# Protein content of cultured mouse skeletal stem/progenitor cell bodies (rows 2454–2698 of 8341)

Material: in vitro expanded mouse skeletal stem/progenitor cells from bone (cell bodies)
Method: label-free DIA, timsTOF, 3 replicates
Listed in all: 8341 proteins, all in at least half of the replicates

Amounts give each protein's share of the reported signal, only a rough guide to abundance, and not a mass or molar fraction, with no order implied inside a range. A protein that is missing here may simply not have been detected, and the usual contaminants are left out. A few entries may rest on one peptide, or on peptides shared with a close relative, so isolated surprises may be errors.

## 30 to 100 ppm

| Symbol | Protein id | Protein |
| --- | --- | --- |
| Adcy7 | P51829 | Adenylate cyclase type 7 |
| Aebp1 | Q640N1 | Adipocyte enhancer-binding protein 1 |
| Agpat2 | Q8K3K7 | 1-acyl-sn-glycerol-3-phosphate acyltransferase beta |
| Aifm2 | Q8BUE4 | Ferroptosis suppressor protein 1 |
| Akr1b7 | P21300 | Aldo-keto reductase family 1 member B7 |
| Akr1e2 | Q9DCT1 | 1,5-anhydro-D-fructose reductase |
| Alg2 | Q9DBE8 | Alpha-1,3/1,6-mannosyltransferase ALG2 |
| Ap4e1 | Q80V94 | AP-4 complex subunit epsilon-1 |
| Arf2 | Q8BSL7 | ADP-ribosylation factor 2 |
| Arhgap17 | Q3UIA2 | Rho GTPase-activating protein 17 |
| Arhgap31 | A6X8Z5 | Rho GTPase-activating protein 31 |
| Arl10 | Q9QXJ4 | ADP-ribosylation factor-like protein 10 |
| Armcx2 | Q6A058 | Armadillo repeat-containing X-linked protein 2 |
| Arpc5l | Q9D898 | Actin-related protein 2/3 complex subunit 5-like protein |
| Arrb2 | Q91YI4 | Beta-arrestin-2 |
| Arsa | P50428 | Arylsulfatase A |
| Ascc3 | E9PZJ8 | Activating signal cointegrator 1 complex subunit 3 |
| Atad3a | Q925I1 | ATPase family AAA domain-containing protein 3A |
| Atg4b | Q8BGE6 | Cysteine protease ATG4B |
| Atl1 | Q8BH66 | Atlastin-1 |
| Atp11a | P98197 | Phospholipid-transporting ATPase IH |
| Atp6v0a1 | Q9Z1G4 | V-type proton ATPase 116 kDa subunit a 1 |
| Atp6v0a2 | P15920 | V-type proton ATPase 116 kDa subunit a 2 |
| Atp9b | P98195 | Probable phospholipid-transporting ATPase IIB |
| Babam2 | Q8K3W0 | BRISC and BRCA1-A complex member 2 |
| Bag3 | Q9JLV1 | BAG family molecular chaperone regulator 3 |
| Baiap2 | Q8BKX1 | BAR/IMD domain-containing adapter protein 2 |
| Bcl2l1 | Q64373 | Bcl-2-like protein 1 |
| Birc6 | O88738 | Dual E2 ubiquitin-conjugating enzyme/E3 ubiquitin-protein ligase BIRC6 |
| Bola2 | Q8BGS2 | BolA-like protein 2 |
| Ca13 | Q9D6N1 | Carbonic anhydrase 13 |
| Ccdc25 | Q78PG9 | Coiled-coil domain-containing protein 25 |
| Ccdc93 | Q7TQK5 | Coiled-coil domain-containing protein 93 |
| Ccn1 | P18406 | CCN family member 1 |
| Cd84 | Q18PI6 | SLAM family member 5 |
| Cdc123 | Q8CII2 | Translation initiation factor eIF2 assembly protein |
| Chmp1a | Q921W0 | Charged multivesicular body protein 1a |
| Chmp1b1 | Q99LU0 | Charged multivesicular body protein 1B1 |
| Chmp5 | Q9D7S9 | Charged multivesicular body protein 5 |
| Clasp1 | Q80TV8 | CLIP-associating protein 1 |
| Clpx | Q9JHS4 | ATP-dependent clpX-like chaperone, mitochondrial |
| Coasy | Q9DBL7 | Bifunctional coenzyme A synthase |
| Cops5 | O35864 | COP9 signalosome complex subunit 5 |
| Cpsf6 | Q6NVF9 | Cleavage and polyadenylation specificity factor subunit 6 |
| Crot | Q9DC50 | Peroxisomal carnitine O-octanoyltransferase |
| Cryz | P47199 | Quinone oxidoreductase |
| Cul4b | A2A432 | Cullin-4B |
| Cux1 | P53564 | Homeobox protein cut-like 1 |
| Ddx49 | Q4FZF3 | Probable ATP-dependent RNA helicase DDX49 |
| Decr1 | Q9CQ62 | 2,4-dienoyl-CoA reductase [(3E)-enoyl-CoA-producing], mitochondrial |
| Derl2 | Q8BNI4 | Derlin-2 |
| Dip2b | Q3UH60 | Disco-interacting protein 2 homolog B |
| Dlg1 | Q811D0 | Disks large homolog 1 |
| Dlgap4 | B1AZP2 | Disks large-associated protein 4 |
| Dnajb4 | Q9D832 | DnaJ homolog subfamily B member 4 |
| Dnajb6 | O54946 | DnaJ homolog subfamily B member 6 |
| Dnajc7 | Q9QYI3 | DnaJ homolog subfamily C member 7 |
| Dock1 | Q8BUR4 | Dedicator of cytokinesis protein 1 |
| Dpp9 | Q8BVG4 | Dipeptidyl peptidase 9 |
| Dut | Q9CQ43 | Deoxyuridine 5'-triphosphate nucleotidohydrolase |
| Dvl2 | Q60838 | Segment polarity protein dishevelled homolog DVL-2 |
| Dvl3 | Q61062 | Segment polarity protein dishevelled homolog DVL-3 |
| Efnb1 | P52795 | Ephrin-B1 |
| Eif2b2 | Q99LD9 | Translation initiation factor eIF2B subunit beta |
| Elmo2 | Q8BHL5 | Engulfment and cell motility protein 2 |
| Epb41l1 | Q9Z2H5 | Band 4.1-like protein 1 |
| Ephb4 | P54761 | Ephrin type-B receptor 4 |
| Evi2b | Q8VD58 | Protein EVI2B |
| Ewsr1 | Q61545 | RNA-binding protein EWS |
| Exosc4 | Q921I9 | Exosome complex component RRP41 |
| Faf1 | P54731 | FAS-associated factor 1 |
| Fbln2 | P37889 | Fibulin-2 |
| Fbxo6 | Q9QZN4 | F-box only protein 6 |
| Fhip2a | Q8CDM8 | FHF complex subunit HOOK interacting protein 2A |
| Fmnl1 | Q9JL26 | Formin-like protein 1 |
| Fnta | Q61239 | Protein farnesyltransferase/geranylgeranyltransferase type-1 subunit alpha |
| Fstl1 | Q62356 | Follistatin-related protein 1 |
| Gfm2 | Q8R2Q4 | Ribosome-releasing factor 2, mitochondrial |
| Gigyf2 | Q6Y7W8 | GRB10-interacting GYF protein 2 |
| Git2 | Q9JLQ2 | ARF GTPase-activating protein GIT2 |
| Gmppb | Q8BTZ7 | Mannose-1-phosphate guanylyltransferase catalytic subunit beta |
| Gng10 | Q9CXP8 | Guanine nucleotide-binding protein G(I)/G(S)/G(O) subunit gamma-10 |
| Gnpnat1 | Q9JK38 | Glucosamine 6-phosphate N-acetyltransferase |
| Gpaa1 | Q9WTK3 | GPI-anchor transamidase component GPAA1 |
| Gyg1 | Q9R062 | Glycogenin-1 |
| Hnmt | Q91VF2 | Histamine N-methyltransferase |
| Hnrnpul1 | Q8VDM6 | Heterogeneous nuclear ribonucleoprotein U-like protein 1 |
| Hspa4l | P48722 | Heat shock 70 kDa protein 4L |
| Icmt | Q9EQK7 | Protein-S-isoprenylcysteine O-methyltransferase |
| Idi1 | P58044 | Isopentenyl-diphosphate Delta-isomerase 1 |
| Ier3ip1 | Q9CR20 | Immediate early response 3-interacting protein 1 |
| Inpp1 | P49442 | Inositol polyphosphate 1-phosphatase |
| Irf2bp2 | E9Q1P8 | Interferon regulatory factor 2-binding protein 2 |
| Ist1 | Q9CX00 | IST1 homolog |
| Itga6 | Q61739 | Integrin alpha-6 |
| Jagn1 | Q5XKN4 | Protein jagunal homolog 1 |
| Jpt2 | Q6PGH2 | Jupiter microtubule associated homolog 2 |
| Klc4 | Q9DBS5 | Kinesin light chain 4 |
| Ktn1 | Q61595 | Kinectin |
| Lactb | Q9EP89 | Serine beta-lactamase-like protein LACTB, mitochondrial |
| Lamtor4 | Q8CF66 | Ragulator complex protein LAMTOR4 |
| Lancl2 | Q9JJK2 | LanC-like protein 2 |
| Larp4 | Q8BWW4 | La-related protein 4 |
| Las1l | A2BE28 | Ribosomal biogenesis protein LAS1L |
| Lpcat3 | Q91V01 | Lysophospholipid acyltransferase 5 |
| Lsm1 | Q8VC85 | U6 snRNA-associated Sm-like protein LSm1 |
| Lsm2 | O35900 | U6 snRNA-associated Sm-like protein LSm2 |
| Ly75 | Q60767 | Lymphocyte antigen 75 |
| Map2k3 | O09110 | Dual specificity mitogen-activated protein kinase kinase 3 |
| Mapkapk2 | P49138 | MAP kinase-activated protein kinase 2 |
| Marchf5 | Q3KNM2 | E3 ubiquitin-protein ligase MARCHF5 |
| Mesd | Q9ERE7 | LRP chaperone MESD |
| Mical1 | Q8VDP3 | [F-actin]-monooxygenase MICAL1 |
| Mier1 | Q5UAK0 | Mesoderm induction early response protein 1 |
| Mindy3 | Q9CV28 | Ubiquitin carboxyl-terminal hydrolase MINDY-3 |
| Mmab | Q9D273 | Corrinoid adenosyltransferase MMAB |
| Mre11 | Q61216 | Double-strand break repair protein MRE11 |
| Mrpl14 | Q9D1I6 | Large ribosomal subunit protein uL14m |
| Mrpl17 | Q9D8P4 | Large ribosomal subunit protein bL17m |
| Mrpl2 | Q9D773 | Large ribosomal subunit protein uL2m |
| Mrpl20 | Q9CQL4 | Large ribosomal subunit protein bL20m |
| Mrpl46 | Q9EQI8 | Large ribosomal subunit protein mL46 |
| Mrpl9 | Q99N94 | Large ribosomal subunit protein bL9m |
| Mrps24 | Q9CQV5 | Small ribosomal subunit protein uS3m |
| Mrps6 | P58064 | Small ribosomal subunit protein bS6m |
| Mtx1 | P47802 | Metaxin-1 |
| Mvd | Q99JF5 | Diphosphomevalonate decarboxylase |
| Nagk | Q9QZ08 | N-acetyl-D-glucosamine kinase |
| Nagpa | Q8BJ48 | N-acetylglucosamine-1-phosphodiester alpha-N-acetylglucosaminidase |
| Ndufa13 | Q9ERS2 | NADH dehydrogenase [ubiquinone] 1 alpha subcomplex subunit 13 |
| Ndufa8 | Q9DCJ5 | NADH dehydrogenase [ubiquinone] 1 alpha subcomplex subunit 8 |
| Ndufa9 | Q9DC69 | NADH dehydrogenase [ubiquinone] 1 alpha subcomplex subunit 9, mitochondrial |
| Ndufv3 | Q8BK30 | NADH dehydrogenase [ubiquinone] flavoprotein 3, mitochondrial |
| Nexn | Q7TPW1 | Nexilin |
| Nfat5 | Q9WV30 | Nuclear factor of activated T-cells 5 |
| Nip7 | Q9CXK8 | 60S ribosome subunit biogenesis protein NIP7 homolog |
| Nlrx1 | Q3TL44 | NLR family member X1 |
| Nop58 | Q6DFW4 | Nucleolar protein 58 |
| Npepl1 | Q6NSR8 | Probable aminopeptidase NPEPL1 |
| Nt5c2 | Q3V1L4 | Cytosolic purine 5'-nucleotidase |
| Nudcd1 | Q6PIP5 | NudC domain-containing protein 1 |
| Nup155 | Q99P88 | Nuclear pore complex protein Nup155 |
| Nutf2 | P61971 | Nuclear transport factor 2 |
| Oxa1l | Q8BGA9 | Mitochondrial inner membrane protein OXA1L |
| P3h3 | Q8CG70 | Prolyl 3-hydroxylase 3 |
| Pafah1b2 | Q61206 | Platelet-activating factor acetylhydrolase IB subunit alpha2 |
| Pak1 | O88643 | Serine/threonine-protein kinase PAK 1 |
| Parp1 | P11103 | Poly [ADP-ribose] polymerase 1 |
| Parp9 | Q8CAS9 | Protein mono-ADP-ribosyltransferase PARP9 |
| Pc | Q05920 | Pyruvate carboxylase, mitochondrial |
| Pcyt2 | Q922E4 | Ethanolamine-phosphate cytidylyltransferase |
| Pea15 | Q62048 | Astrocytic phosphoprotein PEA-15 |
| Peak1 | Q69Z38 | Inactive tyrosine-protein kinase PEAK1 |
| Pfdn6 | Q03958 | Prefoldin subunit 6 |
| Pgm2 | Q7TSV4 | Phosphopentomutase |
| Phldb2 | Q8K1N2 | Pleckstrin homology-like domain family B member 2 |
| Phpt1 | Q9DAK9 | 14 kDa phosphohistidine phosphatase |
| Pip4k2c | Q91XU3 | Phosphatidylinositol 5-phosphate 4-kinase type-2 gamma |
| Plcb1 | Q9Z1B3 | 1-phosphatidylinositol 4,5-bisphosphate phosphodiesterase beta-1 |
| Plpp3 | Q99JY8 | Phospholipid phosphatase 3 |
| Polr2e | Q80UW8 | DNA-directed RNA polymerases I, II, and III subunit RPABC1 |
| Ppif | Q99KR7 | Peptidyl-prolyl cis-trans isomerase F, mitochondrial |
| Ppil1 | Q9D0W5 | Peptidyl-prolyl cis-trans isomerase-like 1 |
| Ppm1g | Q61074 | Protein phosphatase 1G |
| Ppp1r18 | Q8BQ30 | Phostensin |
| Ppp2r1b | Q7TNP2 | Serine/threonine-protein phosphatase 2A 65 kDa regulatory subunit A beta isoform |
| Ppp2r5a | Q6PD03 | Serine/threonine-protein phosphatase 2A 56 kDa regulatory subunit alpha isoform |
| Ppp4c | P97470 | Serine/threonine-protein phosphatase 4 catalytic subunit |
| Ppt2 | O35448 | Lysosomal thioesterase PPT2 |
| Psmd9 | Q9CR00 | 26S proteasome non-ATPase regulatory subunit 9 |
| Pstpip2 | Q99M15 | Proline-serine-threonine phosphatase-interacting protein 2 |
| Ptgs1 | P22437 | Prostaglandin G/H synthase 1 |
| Pum3 | Q8BKS9 | Pumilio homolog 3 |
| Q8C5K5 | Q8C5K5 | Uncharacterized protein CXorf38 homolog |
| Qpctl | Q8BH73 | Glutaminyl-peptide cyclotransferase-like protein |
| Rbm15 | Q0VBL3 | RNA-binding protein 15 |
| Rbms1 | Q91W59 | RNA-binding motif, single-stranded-interacting protein 1 |
| Rbms2 | Q8VC70 | RNA-binding motif, single-stranded-interacting protein 2 |
| Rhbdf2 | Q80WQ6 | Inactive rhomboid protein 2 |
| Rpf2 | Q9JJ80 | Ribosome production factor 2 homolog |
| Rprd1b | Q9CSU0 | Regulation of nuclear pre-mRNA domain-containing protein 1B |
| Scrib | Q80U72 | Protein scribble homolog |
| Sdf4 | Q61112 | 45 kDa calcium-binding protein |
| Sel1l | Q9Z2G6 | Protein sel-1 homolog 1 |
| Serpinf1 | P97298 | Pigment epithelium-derived factor |
| Sf3a2 | Q62203 | Splicing factor 3A subunit 2 |
| Shtn1 | Q8K2Q9 | Shootin-1 |
| Sil1 | Q9EPK6 | Nucleotide exchange factor SIL1 |
| Slc39a7 | Q31125 | Zinc transporter SLC39A7 |
| Slc4a1 | P04919 | Band 3 anion transport protein |
| Smap2 | Q7TN29 | Stromal membrane-associated protein 2 |
| Smarca4 | Q3TKT4 | SWI/SNF-related matrix-associated actin-dependent regulator of chromatin subfamily A member 4 |
| Smdt1 | Q9DB10 | Essential MCU regulator, mitochondrial |
| Smpdl3a | P70158 | Cyclic GMP-AMP phosphodiesterase SMPDL3A |
| Snap29 | Q9ERB0 | Synaptosomal-associated protein 29 |
| Snu13 | Q9D0T1 | NHP2-like protein 1 |
| Src | P05480 | Proto-oncogene tyrosine-protein kinase Src |
| Srpk2 | O54781 | SRSF protein kinase 2 |
| Srsf9 | Q9D0B0 | Serine/arginine-rich splicing factor 9 |
| Stard3nl | Q9DCI3 | STARD3 N-terminal-like protein |
| Steap3 | Q8CI59 | Metalloreductase STEAP3 |
| Strn3 | Q9ERG2 | Striatin-3 |
| Sts | P50427 | Steryl-sulfatase |
| Sun1 | Q9D666 | SUN domain-containing protein 1 |
| Tbc1d2b | Q3U0J8 | TBC1 domain family member 2B |
| Tbcc | Q8VCN9 | Tubulin-specific chaperone C |
| Tcof1 | O08784 | Treacle protein |
| Tlr3 | Q99MB1 | Toll-like receptor 3 |
| Tm9sf1 | Q9DBU0 | Transmembrane 9 superfamily member 1 |
| Tmed1 | Q3V009 | Transmembrane emp24 domain-containing protein 1 |
| Tmem120a | Q8C1E7 | Transmembrane protein 120A |
| Tmem254 | P0DN89 | Transmembrane protein 254 |
| Tmem259 | Q8CIV2 | Membralin |
| Tmem87a | Q8BXN9 | Transmembrane protein 87A |
| Tnfaip8 | Q921Z5 | Tumor necrosis factor alpha-induced protein 8 |
| Top2a | Q01320 | DNA topoisomerase 2-alpha |
| Trim21 | Q62191 | E3 ubiquitin-protein ligase TRIM21 |
| Trim46 | Q7TNM2 | Tripartite motif-containing protein 46 |
| Tsc22d1 | P62500 | TSC22 domain family protein 1 |
| Tspan3 | Q9QY33 | Tetraspanin-3 |
| Ttc39b | Q8BYY4 | Tetratricopeptide repeat protein 39B |
| Tubb1 | A2AQ07 | Tubulin beta-1 chain |
| Tubb2b | Q9CWF2 | Tubulin beta-2B chain |
| U2surp | Q6NV83 | U2 snRNP-associated SURP motif-containing protein |
| Ube2h | P62257 | Ubiquitin-conjugating enzyme E2 H |
| Uchl5 | Q9WUP7 | Ubiquitin carboxyl-terminal hydrolase isozyme L5 |
| Ufm1 | P61961 | Ubiquitin-fold modifier 1 |
| Upp1 | P52624 | Uridine phosphorylase 1 |
| Usp25 | P57080 | Ubiquitin carboxyl-terminal hydrolase 25 |
| Usp8 | Q80U87 | Ubiquitin carboxyl-terminal hydrolase 8 |
| Vac14 | Q80WQ2 | Protein VAC14 homolog |
| Vcpip1 | Q8CDG3 | Deubiquitinating protein VCPIP1 |
| Vps13c | Q8BX70 | Intermembrane lipid transfer protein VPS13C |
| Vps25 | Q9CQ80 | Vacuolar protein-sorting-associated protein 25 |
| Vps28 | Q9D1C8 | Vacuolar protein sorting-associated protein 28 homolog |
| Vps39 | Q8R5L3 | Vam6/Vps39-like protein |
| Vrk1 | Q80X41 | Serine/threonine-protein kinase VRK1 |
| Vwa8 | Q8CC88 | von Willebrand factor A domain-containing protein 8 |
| Wdfy2 | Q8BUB4 | WD repeat and FYVE domain-containing protein 2 |
| Wdr26 | Q8C6G8 | WD repeat-containing protein 26 |
| Wdr43 | Q6ZQL4 | WD repeat-containing protein 43 |
| Wdr77 | Q99J09 | Methylosome protein WDR77 |
| Xxylt1 | Q3U4G3 | Xyloside xylosyltransferase 1 |
| Yars2 | Q8BYL4 | Tyrosine--tRNA ligase, mitochondrial |
| Zfp11 | P10751 | Zinc finger protein 11 |